Saccharomyces cerevisiae END3 – Actin cytoskeleton-regulatory complex protein END3

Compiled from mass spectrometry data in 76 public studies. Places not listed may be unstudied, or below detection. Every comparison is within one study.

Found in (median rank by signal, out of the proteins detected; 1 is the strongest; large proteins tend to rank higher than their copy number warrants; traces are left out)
• cultured cells; #1000 of 3300 (69 studies, middle half 860 to 1300)
• colonies; #1000 of 2500 (1 study)
• meiotic cells; #1100 of 2600 (1 study)

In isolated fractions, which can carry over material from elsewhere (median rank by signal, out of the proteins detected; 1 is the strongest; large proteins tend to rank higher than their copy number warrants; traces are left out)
• cultured cells, nucleus; #330 of 3300 (1 study)
• cultured cells, crude membranes; #760 of 3500 (1 study)
• cultured cells, insoluble fraction; #810 of 3200 (1 study)

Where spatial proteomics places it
• actin-associated; yeast cells
• actin cytoskeleton; yeast cells

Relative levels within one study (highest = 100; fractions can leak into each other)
• fractions of cultured cells: ER membranes, Rtn1 immunoisolation 100, crude membranes 82, whole 57, carbonate-washed membranes 31

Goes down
• Saccharomyces cerevisiae anchor-away strain cells | Hsf1 depletion with Msn2/Msn4 deletion vs control strain, at 37 °C for 30 min | 2.2× (n=3)

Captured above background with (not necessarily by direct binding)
• anti-GFP pull-downs from rapamycin-treated Saccharomyces cerevisiae cells | eGFP-Atg8 pull-down (wild-type Ede1) vs untagged control | quantified only in Atg8 with Ede1 (n=4)
• anti-GFP pull-downs from rapamycin-treated Saccharomyces cerevisiae cells | eGFP-Atg8 pull-down vs untagged control | 260× (n=4)
• anti-EWSR1 immunoprecipitates from Saccharomyces cerevisiae cells | EWS::FLI1-expressing cells vs empty plasmid cells, anti-EWSR1 pull-down | 3.5× (n=3)

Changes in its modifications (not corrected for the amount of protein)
• S276 phosphorylation (P39013): Saccharomyces cerevisiae cells grown in SD medium | heat shock vs exponential growth, both untreated | quantified only in exponential untreated (n=3)